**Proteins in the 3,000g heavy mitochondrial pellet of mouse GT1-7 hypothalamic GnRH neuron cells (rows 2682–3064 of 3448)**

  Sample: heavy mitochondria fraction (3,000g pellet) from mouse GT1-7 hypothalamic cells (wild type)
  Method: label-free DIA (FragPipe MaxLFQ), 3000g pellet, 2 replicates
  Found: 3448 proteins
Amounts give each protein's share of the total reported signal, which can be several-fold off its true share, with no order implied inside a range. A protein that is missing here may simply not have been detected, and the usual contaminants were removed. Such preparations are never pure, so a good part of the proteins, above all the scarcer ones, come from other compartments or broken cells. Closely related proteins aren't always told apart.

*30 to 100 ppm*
gene	protein	known location
Adcy6	Adenylate cyclase type 6	cell membrane and cell projection
Ago2	Protein argonaute-2	cytoplasm and p-body
Ak4	Adenylate kinase 4, mitochondrial	mitochondrion
Ampd3	AMP deaminase 3	
Apba3	Amyloid-beta A4 precursor protein-binding family A member 3	cytoplasm and perinuclear region
Arfrp1	ADP-ribosylation factor-related protein 1	Golgi
Arhgap21	Rho GTPase-activating protein 21	Golgi and cell junction
Arl6ip5	PRA1 family protein 3	endoplasmic reticulum and cell membrane
Arl6ip6	ADP-ribosylation factor-like protein 6-interacting protein 6	nucleus
Armc6	Armadillo repeat-containing protein 6	
Arpc1a	Actin-related protein 2/3 complex subunit 1A	cytoplasm and cytoskeleton
Atp2c1	Calcium-transporting ATPase type 2C member 1	Golgi
Atp6v0a2	V-type proton ATPase 116 kDa subunit a 2	cell membrane and endosome membrane
Babam1	BRISC and BRCA1-A complex member 1	cytoplasm and nucleus
Basp1	Brain acid soluble protein 1	cell membrane and cell projection
Baz1b	Tyrosine-protein kinase BAZ1B	nucleus
Bloc1s3	Biogenesis of lysosome-related organelles complex 1 subunit 3	cytoplasm
Cast	Calpastatin	
Cc2d1a	Coiled-coil and C2 domain-containing protein 1A	cytoplasm and nucleus
Ccdc61	Centrosomal protein CCDC61	cytoplasm and cytoskeleton
Cggbp1	CGG triplet repeat-binding protein 1	nucleus
Chaf1a	Chromatin assembly factor 1 subunit A	nucleus
Chd1	Chromodomain-helicase-DNA-binding protein 1	nucleus and cytoplasm
Cherp	Calcium homeostasis endoplasmic reticulum protein	cytoplasm and perinuclear region
Chmp1b2	Charged multivesicular body protein 1B2	cytoplasm and cytosol
Chtf18	Chromosome transmission fidelity protein 18 homolog	nucleus
Cnnm3	Metal transporter CNNM3	cell membrane
Commd2	COMM domain-containing protein 2	cytoplasm
Cpsf2	Cleavage and polyadenylation specificity factor subunit 2	nucleus
Cpsf7	Cleavage and polyadenylation specificity factor subunit 7	nucleus and cytoplasm
Cr1l	Complement component receptor 1-like protein	membrane
Cyrib	CYFIP-related Rac1 interactor B	membrane and mitochondrion
Ddhd2	Triacylglycerol hydrolase DDHD2	cytoplasm and cytosol
Ddi2	Protein DDI1 homolog 2	cytoplasm and cytosol
Dennd4c	DENN domain-containing protein 4C	cytoplasmic vesicle membrane and cell membrane
Dimt1	Dimethyladenosine transferase	nucleus and nucleoplasm
Dkc1	H/ACA ribonucleoprotein complex subunit DKC1	nucleus and nucleolus
Dus3l	tRNA-dihydrouridine(47) synthase [NAD(P)(+)]-like	
Ecpas	Proteasome adapter and scaffold protein ECM29	endoplasmic reticulum and endosome
Efr3a	Protein EFR3 homolog A	cell membrane and cytoplasm
Erap1	Endoplasmic reticulum aminopeptidase 1	endoplasmic reticulum
Erbb2	Receptor tyrosine-protein kinase erbB-2	cell membrane and cell projection
Fut11	GDP-fucose protein O-fucosyltransferase 4	endoplasmic reticulum
Gclm	Glutamate--cysteine ligase regulatory subunit	
Get4	Golgi to ER traffic protein 4 homolog	cytoplasm and cytosol
Golga1	Golgin subfamily A member 1	Golgi and cytoplasmic vesicle
Grcc10	Protein C10	cytoplasm
Gsk3a	Glycogen synthase kinase-3 alpha	
Herpud2	Homocysteine-responsive endoplasmic reticulum-resident ubiquitin-like domain member 2 protein	membrane
Hm13	Signal peptide peptidase	endoplasmic reticulum and membrane
Hmga1	High mobility group protein HMG-I/HMG-Y	nucleus and chromosome
Hsdl1	Inactive hydroxysteroid dehydrogenase-like protein 1	mitochondrion
Ide	Insulin-degrading enzyme	cytoplasm and cytosol
Ift20	Intraflagellar transport protein 20 homolog	Golgi and cytoplasm
Isoc2a	Isochorismatase domain-containing protein 2A	cytoplasm and nucleus
Jtb	Protein JTB	membrane and mitochondrion
Knstrn	Small kinetochore-associated protein	nucleus and chromosome
Lrrfip1	Leucine-rich repeat flightless-interacting protein 1	nucleus and cytoplasm
Lzts2	Leucine zipper putative tumor suppressor 2	cytoplasm and cytoskeleton
Magi3	Membrane-associated guanylate kinase, WW and PDZ domain-containing protein 3	cell membrane and cell junction
Myorg	Myogenesis-regulating glycosidase	nucleus and endoplasmic reticulum
Ncoa5	Nuclear receptor coactivator 5	nucleus
Nde1	Nuclear distribution protein nudE homolog 1	cytoplasm and cytoskeleton
Nmt2	Glycylpeptide N-tetradecanoyltransferase 2	cytoplasm and membrane
Nt5c2	Cytosolic purine 5'-nucleotidase	cytoplasm and cytosol
Nub1	NEDD8 ultimate buster 1	nucleus
Nudt5	ADP-sugar pyrophosphatase	nucleus
Opa3	Optic atrophy 3 protein homolog	mitochondrion
Otud6b	Deubiquitinase OTUD6B	
Pdcd2	Programmed cell death protein 2	nucleus
Pdpk1	3-phosphoinositide-dependent protein kinase 1	cytoplasm and nucleus
Pex16	Peroxisomal membrane protein PEX16	peroxisome
Pisd	Phosphatidylserine decarboxylase proenzyme, mitochondrial	mitochondrion and cytoplasm
Pla2g12a	Group XIIA secretory phospholipase A2	secreted and cytoplasm
Plcd3	1-phosphatidylinositol 4,5-bisphosphate phosphodiesterase delta-3	membrane and cytoplasm
Plcg1	1-phosphatidylinositol 4,5-bisphosphate phosphodiesterase gamma-1	cell projection and lamellipodium
Plekho2	Pleckstrin homology domain-containing family O member 2	
Plk1	Serine/threonine-protein kinase PLK1	nucleus and chromosome
Plppr4	Phospholipid phosphatase-related protein type 4	postsynaptic density membrane
Plxnd1	Plexin-D1	cell membrane and cell projection
Polb	DNA polymerase beta	nucleus and cytoplasm
Prim1	DNA primase small subunit	
Prxl2a	Peroxiredoxin-like 2A	cytoplasm and secreted
Pygb	Glycogen phosphorylase, brain form	
Q8R092	Protein C1orf43 homolog	membrane and Golgi
Rab12	Ras-related protein Rab-12	recycling endosome membrane and lysosome
Rae1	mRNA export factor	cytoplasm and nucleus
Rasa3	Ras GTPase-activating protein 3	
Rbm17	Splicing factor 45	nucleus
Rcn2	Reticulocalbin-2	endoplasmic reticulum
Reck	Reversion-inducing cysteine-rich protein with Kazal motifs	cell membrane
Rnf213	E3 ubiquitin-protein ligase RNF213	cytoplasm and cytosol
Rpl22l1	Ribosomal protein eL22-like 1	
Rrp9	U3 small nucleolar RNA-interacting protein 2	nucleus and nucleolus
Sars2	Serine--tRNA ligase, mitochondrial	mitochondrion
Scfd2	Sec1 family domain-containing protein 2	
Scn7a	Sodium channel protein type 7 subunit alpha	cell membrane
Septin6	Septin-6	cytoplasm and cytoskeleton
Shoc2	Leucine-rich repeat protein SHOC-2	cytoplasm and nucleus
Sipa1l2	Signal-induced proliferation-associated 1-like protein 2	
Skp1	S-phase kinase-associated protein 1	
Slc25a25	Mitochondrial adenyl nucleotide antiporter SLC25A25	mitochondrion
Slk	STE20-like serine/threonine-protein kinase	cytoplasm
Speg	Striated muscle-specific serine/threonine-protein kinase	nucleus
Spr	Sepiapterin reductase	cytoplasm
Sptlc2	Serine palmitoyltransferase 2	endoplasmic reticulum
Srpk2	SRSF protein kinase 2	cytoplasm and nucleus
Stat3	Signal transducer and activator of transcription 3	cytoplasm and nucleus
Sub1	Activated RNA polymerase II transcriptional coactivator p15	nucleus
Sumf2	Inactive C-alpha-formylglycine-generating enzyme 2	endoplasmic reticulum
Synpo2	Synaptopodin-2	nucleus and cytoplasm
Tbc1d1	TBC1 domain family member 1	nucleus
Tcerg1	Transcription elongation regulator 1	nucleus
Tex2	Testis-expressed protein 2	endoplasmic reticulum and nucleus
Thumpd1	THUMP domain-containing protein 1	
Tmed5	Transmembrane emp24 domain-containing protein 5	endoplasmic reticulum and Golgi
Trip12	E3 ubiquitin-protein ligase TRIP12	nucleus and nucleoplasm
Tspan15	Tetraspanin-15	cell membrane and late endosome membrane
Ube3c	Ubiquitin-protein ligase E3C	
Ufsp2	Ufm1-specific protease 2	endoplasmic reticulum and cytoplasm
Unc119b	Protein unc-119 homolog B	cell projection and cilium
Usp39	Ubiquitin carboxyl-terminal hydrolase 39	nucleus
Usp54	Ubiquitin carboxyl-terminal hydrolase 54	
Vps18	Vacuolar protein sorting-associated protein 18 homolog	late endosome membrane and lysosome
Vrk1	Serine/threonine-protein kinase VRK1	nucleus and cytoplasm
Wapl	Wings apart-like protein homolog	nucleus and chromosome
Wasf1	Actin-binding protein WASF1	cytoplasm and cytoskeleton
Xpo5	Exportin-5	nucleus and cytoplasm
Zcchc24	Zinc finger CCHC domain-containing protein 24	
Zdhhc5	Palmitoyltransferase ZDHHC5	cell membrane

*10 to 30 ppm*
gene name	description	known location
Aaas	Aladin	nucleus and nuclear pore complex
Abcc5	ATP-binding cassette sub-family C member 5	basolateral cell membrane and Golgi
Acad10	Acyl-CoA dehydrogenase family member 10	
Actl6a	Actin-like protein 6A	nucleus
Adcy9	Adenylate cyclase type 9	cell membrane
Ak1	Adenylate kinase isoenzyme 1	cytoplasm
Akap9	A-kinase anchor protein 9	Golgi and cytoplasm
Akt1s1	Proline-rich AKT1 substrate 1	cytoplasm and cytosol
Alg1	Chitobiosyldiphosphodolichol beta-mannosyltransferase	endoplasmic reticulum
Ap1s1	AP-1 complex subunit sigma-1A	Golgi and cytoplasmic vesicle membrane
Apbb1ip	Amyloid beta A4 precursor protein-binding family B member 1-interacting protein	cell membrane and cell projection
Araf	Serine/threonine-protein kinase A-Raf	
Arl6	ADP-ribosylation factor-like protein 6	cell projection and cilium membrane
Atg16l1	Autophagy-related protein 16-1	cytoplasm and preautophagosomal structure membrane
Atic	Bifunctional purine biosynthesis protein ATIC	cytoplasm and cytosol
Atox1	Copper transport protein ATOX1	
Aurka	Aurora kinase A	cytoplasm and cytoskeleton
Birc6	Dual E2 ubiquitin-conjugating enzyme/E3 ubiquitin-protein ligase BIRC6	Golgi and endosome
Bmp1	Bone morphogenetic protein 1	Golgi and secreted
Bmper	BMP-binding endothelial regulator protein	secreted
Bphl	Serine hydrolase BPHL	mitochondrion
Brd2	Bromodomain-containing protein 2	nucleus and chromosome
Bysl	Bystin	cytoplasm and nucleus
C2cd2l	Phospholipid transfer protein C2CD2L	endoplasmic reticulum and cell membrane
Capn1	Calpain-1 catalytic subunit	cytoplasm and cell membrane
Capn5	Calpain-5	
Card19	Caspase recruitment domain-containing protein 19	endoplasmic reticulum and mitochondrion
Carm1	Histone-arginine methyltransferase CARM1	nucleus and cytoplasm
Ccdc50	Coiled-coil domain-containing protein 50	cytoplasm
Ccnb1	G2/mitotic-specific cyclin-B1	cytoplasm and nucleus
Cd276	CD276 antigen	membrane
Cdk11b	Cyclin-dependent kinase 11B	
Cdk5rap1	Mitochondrial tRNA methylthiotransferase CDK5RAP1	mitochondrion
Cdkn2c	Cyclin-dependent kinase 4 inhibitor C	
Cep131	Centrosomal protein of 131 kDa	cytoplasm and cytoskeleton
Cert1	Ceramide transfer protein	cytoplasm and Golgi
Cetn2	Centrin-2	cytoplasm and cytoskeleton
Chsy1	Chondroitin sulfate synthase 1	Golgi and secreted
Cmtr1	Cap-specific mRNA (nucleoside-2'-O-)-methyltransferase 1	nucleus
Cnot1	CCR4-NOT transcription complex subunit 1	cytoplasm and p-body
Cnot3	CCR4-NOT transcription complex subunit 3	nucleus and cytoplasm
Cog7	Conserved oligomeric Golgi complex subunit 7	Golgi
Coro2a	Coronin-2A	
Cp	Ceruloplasmin	secreted
Cpsf6	Cleavage and polyadenylation specificity factor subunit 6	nucleus and nucleoplasm
Crmp1	Dihydropyrimidinase-related protein 1	cytoplasm and cytoskeleton
Cryz	Quinone oxidoreductase	cytoplasm
Csnk1g1	Casein kinase I isoform gamma-1	cytoplasm
Ctc1	CST complex subunit CTC1	nucleus and chromosome
Cwc27	Spliceosome-associated protein CWC27 homolog	nucleus
Cyth3	Cytohesin-3	cytoplasm and cytosol
Dapk3	Death-associated protein kinase 3	nucleus and pml body
Dcp1a	mRNA-decapping enzyme 1A	cytoplasm and p-body
Dcp2	m7GpppN-mRNA hydrolase	cytoplasm and p-body
Ddx42	ATP-dependent RNA helicase DDX42	cytoplasm and nucleus
Ddx47	Probable ATP-dependent RNA helicase DDX47	nucleus and nucleolus
Dennd2a	DENN domain-containing protein 2A	cytoplasm and cytoskeleton
Diaph1	Protein diaphanous homolog 1	cell membrane and cell projection
Dlgap4	Disks large-associated protein 4	membrane
Dnaaf5	Dynein axonemal assembly factor 5	cytoplasm and cytoplasmic granule
Dnajb14	DnaJ homolog subfamily B member 14	endoplasmic reticulum and nucleus
Dnajc1	DnaJ homolog subfamily C member 1	endoplasmic reticulum and nucleus
Dnm3	Dynamin-3	cytoplasm and cytoskeleton
Dpy30	Protein dpy-30 homolog	nucleus and Golgi
Drg2	Developmentally-regulated GTP-binding protein 2	nucleus and cytoplasm
Dtd1	D-aminoacyl-tRNA deacylase 1	nucleus and cytoplasm
Ears2	Nondiscriminating glutamyl-tRNA synthetase EARS2, mitochondrial	mitochondrion
Efl1	Elongation factor-like GTPase 1	
Ehd2	EH domain-containing protein 2	cell membrane and membrane
Eif2ak3	Eukaryotic translation initiation factor 2-alpha kinase 3	endoplasmic reticulum
Eif2b1	Translation initiation factor eIF2B subunit alpha	cytoplasm and cytosol
Eif4e2	Eukaryotic translation initiation factor 4E type 2	cytoplasm and p-body
Elmo2	Engulfment and cell motility protein 2	cytoplasm and cytosol
Eloa	Elongin-A	nucleus
Elp4	Elongator complex protein 4	cytoplasm and nucleus
Epb41l5	Band 4.1-like protein 5	cytoplasm and cell junction
Ercc6l	DNA excision repair protein ERCC-6-like	chromosome and centromere
Etv6	Transcription factor ETV6	nucleus
Fam114a2	Protein FAM114A2	
Fbxo6	F-box only protein 6	cytoplasm
Fdps	Farnesyl pyrophosphate synthase	cytoplasm
Fmo4	Dimethylaniline monooxygenase [N-oxide-forming] 4	microsome membrane and endoplasmic reticulum
Fv1	Friend virus susceptibility protein 1	
Fzd7	Frizzled-7	cell membrane and endosome membrane
Gabarapl2	Gamma-aminobutyric acid receptor-associated protein-like 2	cytoplasmic vesicle and autophagosome
Gak	Cyclin-G-associated kinase	cytoplasm and perinuclear region
Gar1	H/ACA ribonucleoprotein complex subunit 1	nucleus and nucleolus
Gins2	DNA replication complex GINS protein PSF2	nucleus and chromosome
Gramd1a	Protein Aster-A	endoplasmic reticulum and cell membrane
Grpel2	GrpE protein homolog 2, mitochondrial	mitochondrion
Gstm2	Glutathione S-transferase Mu 2	cytoplasm
Gtf2e2	General transcription factor IIE subunit 2	nucleus
Gtpbp6	Putative GTP-binding protein 6	
Gxylt1	Glucoside xylosyltransferase 1	membrane
Hars1	Histidine--tRNA ligase, cytoplasmic	cytoplasm
Haus5	HAUS augmin-like complex subunit 5	cytoplasm and cytoskeleton
Hectd1	E3 ubiquitin-protein ligase HECTD1	
Hmgb3	High mobility group protein B3	nucleus and chromosome
Hpcal1	Hippocalcin-like protein 1	membrane
Htt	Huntingtin	cytoplasm and nucleus
Igsf11	Immunoglobulin superfamily member 11	cell membrane
Igtp	Immunity-related GTPase family M protein 3	endoplasmic reticulum and cytoplasmic vesicle membrane
Ik	Protein Red	nucleus and nucleoplasm
Iscu	Iron-sulfur cluster assembly enzyme ISCU	mitochondrion
Itpr1	Inositol 1,4,5-trisphosphate-gated calcium channel ITPR1	endoplasmic reticulum and cytoplasmic vesicle
Kcnab2	Voltage-gated potassium channel subunit beta-2	cytoplasm and membrane
Lig3	DNA ligase 3	nucleus
Limd1	LIM domain-containing protein 1	cytoplasm and nucleus
Lmf1	Lipase maturation factor 1	endoplasmic reticulum
Lrch3	DISP complex protein LRCH3	cytoplasm
Lrp6	Low-density lipoprotein receptor-related protein 6	cell membrane and endoplasmic reticulum
Lrrc1	Leucine-rich repeat-containing protein 1	cytoplasm and membrane
Lrrc57	Leucine-rich repeat-containing protein 57	membrane
Lypla1	Acyl-protein thioesterase 1	cytoplasm and cell membrane
Magi1	Membrane-associated guanylate kinase, WW and PDZ domain-containing protein 1	cytoplasm and cell membrane
Man2a2	Alpha-mannosidase 2x	Golgi
Map3k7	Mitogen-activated protein kinase kinase kinase 7	cytoplasm and cell membrane
Mbd3	Methyl-CpG-binding domain protein 3	nucleus and chromosome
Mcts2	Malignant T-cell-amplified sequence 2	cytoplasm
Mfap1a	Microfibrillar-associated protein 1A	nucleus
Mfn1	Mitofusin-1	mitochondrion
Mgat1	Alpha-1,3-mannosyl-glycoprotein 2-beta-N-acetylglucosaminyltransferase	Golgi and cytoplasm
Mlf2	Myeloid leukemia factor 2	cytoplasm and nucleus
Mob1b	MOB kinase activator 1B	cytoplasm and nucleus
Mospd2	Motile sperm domain-containing protein 2	endoplasmic reticulum
Mrpl52	Large ribosomal subunit protein mL52	mitochondrion
Mrs2	Magnesium transporter MRS2 homolog, mitochondrial	mitochondrion
Mtif3	Translation initiation factor IF-3, mitochondrial	mitochondrion
Mtmr10	Myotubularin-related protein 10	
Mtpap	Poly(A) RNA polymerase, mitochondrial	cytoplasm and mitochondrion
Mtpn	Myotrophin	cytoplasm and nucleus
Myl6b	Myosin light chain 6B	
Naaa	N-acylethanolamine-hydrolyzing acid amidase	lysosome and membrane
Ncbp1	Nuclear cap-binding protein subunit 1	nucleus and cytoplasm
Ndrg2	Protein NDRG2	cytoplasm and perinuclear region
Necap1	Adaptin ear-binding coat-associated protein 1	cytoplasmic vesicle and clathrin-coated vesicle membrane
Nelfb	Negative elongation factor B	nucleus
Nfkb1	Nuclear factor NF-kappa-B p105 subunit	cytoplasm and nucleus
Nit1	Deaminated glutathione amidase	mitochondrion and cytoplasm
Npm3	Nucleoplasmin-3	nucleus and nucleolus
Nr3c1	Glucocorticoid receptor	cytoplasm and nucleus
Nt5c3b	7-methylguanosine phosphate-specific 5'-nucleotidase	cytoplasm
Nudcd2	NudC domain-containing protein 2	chromosome and centromere
Oga	Protein O-GlcNAcase	cytoplasm and nucleus
Ogfr	Opioid growth factor receptor	cytoplasm and nucleus
Osbpl3	Oxysterol-binding protein-related protein 3	endoplasmic reticulum and cytoplasm
Oxsm	3-oxoacyl-[acyl-carrier-protein] synthase, mitochondrial	mitochondrion
Pak1	Serine/threonine-protein kinase PAK 1	cytoplasm and cell junction
Pank2	Pantothenate kinase 2, mitochondrial	cytoplasm and cytosol
Papss1	Bifunctional 3'-phosphoadenosine 5'-phosphosulfate synthase 1	
Parp2	Poly [ADP-ribose] polymerase 2	nucleus and chromosome
Parp3	Protein mono-ADP-ribosyltransferase PARP3	nucleus and chromosome
Pdxk	Pyridoxal kinase	cytoplasm and cytosol
Pelo	Protein pelota homolog	cytoplasm
Pet100	Protein PET100 homolog, mitochondrial	membrane and mitochondrion
Pex1	Peroxisomal ATPase PEX1	cytoplasm and cytosol
Phf10	PHD finger protein 10	nucleus
Pik3r4	Phosphoinositide 3-kinase regulatory subunit 4	late endosome and cytoplasmic vesicle
Pikfyve	1-phosphatidylinositol 3-phosphate 5-kinase	endosome membrane and early endosome membrane
Plekhh3	Pleckstrin homology domain-containing family H member 3	
Pnpla8	Calcium-independent phospholipase A2-gamma	endoplasmic reticulum and mitochondrion
Poc1a	POC1 centriolar protein homolog A	cytoplasm and cytoskeleton
Podxl	Podocalyxin	apical cell membrane and cell projection
Polr1c	DNA-directed RNA polymerases I and III subunit RPAC1	nucleus and cytoplasm
Polr2a	DNA-directed RNA polymerase II subunit RPB1	nucleus and cytoplasm
Polr2h	DNA-directed RNA polymerases I, II, and III subunit RPABC3	nucleus and nucleolus
Pomgnt2	Protein O-linked-mannose beta-1,4-N-acetylglucosaminyltransferase 2	endoplasmic reticulum
Postn	Periostin	Golgi and secreted
Ppp1r14b	Protein phosphatase 1 regulatory subunit 14B	cytoplasm
Ppp1r21	Protein phosphatase 1 regulatory subunit 21	early endosome
Ppp1r8	Nuclear inhibitor of protein phosphatase 1	nucleus
Ppp2r5c	Serine/threonine-protein phosphatase 2A 56 kDa regulatory subunit gamma isoform	nucleus and chromosome
Ppp2r5e	Serine/threonine-protein phosphatase 2A 56 kDa regulatory subunit epsilon isoform	cytoplasm
Prpf6	Pre-mRNA-processing factor 6	nucleus and nucleoplasm
Psat1	Phosphoserine aminotransferase	
Psmg1	Proteasome assembly chaperone 1	cytoplasm and endoplasmic reticulum
Psmg2	Proteasome assembly chaperone 2	nucleus
Pten	Phosphatidylinositol 3,4,5-trisphosphate 3-phosphatase and dual-specificity protein phosphatase PTEN	cytoplasm and nucleus
Ptma	Prothymosin alpha	nucleus
Ptpn12	Tyrosine-protein phosphatase non-receptor type 12	cytoplasm and cell junction
Ptprg	Receptor-type tyrosine-protein phosphatase gamma	membrane
Rab4b	Ras-related protein Rab-4B	cell membrane and early endosome membrane
Rbm10	RNA-binding protein 10	nucleus
Rbm27	RNA-binding protein 27	cytoplasm and nucleus
Rmnd1	Required for meiotic nuclear division protein 1 homolog	mitochondrion
Rnaseh2a	Ribonuclease H2 subunit A	nucleus
Rnf2	E3 ubiquitin-protein ligase RING2	nucleus and cytoplasm
Rpf2	Ribosome production factor 2 homolog	nucleus and nucleolus
Rpp25l	Ribonuclease P protein subunit p25-like protein	nucleus
Sardh	Sarcosine dehydrogenase, mitochondrial	mitochondrion
Sart1	U4/U6.U5 tri-snRNP-associated protein 1	nucleus
Scrn1	Secernin-1	cytoplasm
Sdf4	45 kDa calcium-binding protein	Golgi
Shc1	SHC-transforming protein 1	cytoplasm and cell junction
Shcbp1	SHC SH2 domain-binding protein 1	midbody and cytoplasm
Skic2	Superkiller complex protein 2	nucleus and cytoplasm
Slc33a1	Acetyl-coenzyme A transporter 1	endoplasmic reticulum
Slc39a10	Zinc transporter ZIP10	cell membrane and apical cell membrane
Slc41a3	Solute carrier family 41 member 3	mitochondrion
Slc4a7	Sodium bicarbonate cotransporter 3	basolateral cell membrane and apical cell membrane
Slc5a6	Sodium-dependent multivitamin transporter	cell membrane and apical cell membrane
Smad1	Mothers against decapentaplegic homolog 1	cytoplasm and nucleus
Smap	Small acidic protein	
Smarcd3	SWI/SNF-related matrix-associated actin-dependent regulator of chromatin subfamily D member 3	nucleus
Smc6	Structural maintenance of chromosomes protein 6	nucleus and chromosome
Smyd3	Histone-lysine N-methyltransferase SMYD3	cytoplasm and nucleus
Snap29	Synaptosomal-associated protein 29	cytoplasm and Golgi
Snf8	Vacuolar-sorting protein SNF8	cytoplasm and endosome membrane
Spice1	Spindle and centriole-associated protein 1	cytoplasm and cytoskeleton
Spry1	Protein sprouty homolog 1	cytoplasm and membrane
Srm	Spermidine synthase	
Stard7	StAR-related lipid transfer protein 7, mitochondrial	mitochondrion
Stn1	CST complex subunit STN1	nucleus and chromosome
Strip1	Striatin-interacting protein 1	cytoplasm
Strn4	Striatin-4	cytoplasm and membrane
Sun1	SUN domain-containing protein 1	nucleus and cytoplasmic vesicle
Surf4	Surfeit locus protein 4	endoplasmic reticulum and Golgi
Syne2	Nesprin-2	nucleus and sarcoplasmic reticulum membrane
Tbc1d10a	TBC1 domain family member 10A	cell projection and microvillus
Tbc1d17	TBC1 domain family member 17	cytoplasmic vesicle and autophagosome
Tbc1d31	TBC1 domain family member 31	cytoplasm and cytoskeleton
Thop1	Thimet oligopeptidase	cytoplasm
Tm9sf2	Transmembrane 9 superfamily member 2	endosome membrane and Golgi
Tmem115	Transmembrane protein 115	Golgi
Tmem33	Transmembrane protein 33	endoplasmic reticulum and melanosome
Tpd52	Tumor protein D52	
Tpt1	Translationally-controlled tumor protein	cytoplasm
Trim32	E3 ubiquitin-protein ligase TRIM32	cytoplasm
Trim33	E3 ubiquitin-protein ligase TRIM33	nucleus
Triobp	TRIO and F-actin-binding protein	nucleus and cytoplasm
Trmt1l	tRNA (guanine(27)-N(2))-dimethyltransferase	nucleus and nucleolus
Tsc22d2	TSC22 domain family protein 2	
Tssc4	U5 small nuclear ribonucleoprotein TSSC4	nucleus and cytoplasm
Ttc17	Tetratricopeptide repeat protein 17	cytoplasm and cell membrane
Ube4a	Ubiquitin conjugation factor E4 A	cytoplasm
Ube4b	Ubiquitin conjugation factor E4 B	cytoplasm and nucleus
Ubr5	E3 ubiquitin-protein ligase UBR5	nucleus and cytoplasm
Uhrf1	E3 ubiquitin-protein ligase UHRF1	nucleus
Upf2	Regulator of nonsense transcripts 2	cytoplasm and perinuclear region
Usp19	Ubiquitin carboxyl-terminal hydrolase 19	endoplasmic reticulum
Vamp5	Vesicle-associated membrane protein 5	cell membrane and endomembrane system
Vps33a	Vacuolar protein sorting-associated protein 33A	cytoplasmic vesicle and late endosome membrane
Vps51	Vacuolar protein sorting-associated protein 51 homolog	Golgi and recycling endosome
Wbp11	WW domain-binding protein 11	nucleus and cytoplasm
Wrnip1	ATPase WRNIP1	nucleus and cytoplasm
Ythdf1	YTH domain-containing family protein 1	cytoplasm and p-body
Zc3h11a	Zinc finger CCCH domain-containing protein 11A	nucleus
Zc3h14	Zinc finger CCCH domain-containing protein 14	nucleus
Zc3h15	Zinc finger CCCH domain-containing protein 15	cytoplasm and nucleus
Zc3h18	Zinc finger CCCH domain-containing protein 18	nucleus
Zdhhc6	Palmitoyltransferase ZDHHC6	endoplasmic reticulum
Zfr	Zinc finger RNA-binding protein	nucleus and cytoplasm
Znf207	BUB3-interacting and GLEBS motif-containing protein ZNF207	nucleus and chromosome